**VC_1872 AAA_PrkA domain-containing protein, Vibrio cholerae**

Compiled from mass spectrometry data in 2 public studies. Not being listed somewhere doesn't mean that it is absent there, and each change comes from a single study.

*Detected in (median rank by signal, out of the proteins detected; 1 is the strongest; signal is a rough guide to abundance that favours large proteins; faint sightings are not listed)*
* cultured cells	no. 62 of 2200 (1 study)

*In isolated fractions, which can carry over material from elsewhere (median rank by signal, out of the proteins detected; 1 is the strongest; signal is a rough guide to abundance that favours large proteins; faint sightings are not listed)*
* cultured cells, membranes	no. 91 of 1700 (1 study)

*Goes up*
* rpoN knockout vs wild type, in Vibrio cholerae cells: 1.7x (n=4)
* luxO knockout vs wild type, in Vibrio cholerae cells: 1.3x (n=4)
* hapR complemented vs parent strain, in Vibrio cholerae N16961 cells: 1.5x (n=4)

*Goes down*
* luxO and hapR double knockout vs luxO knockout, in Vibrio cholerae cells: 2.2x (n=4)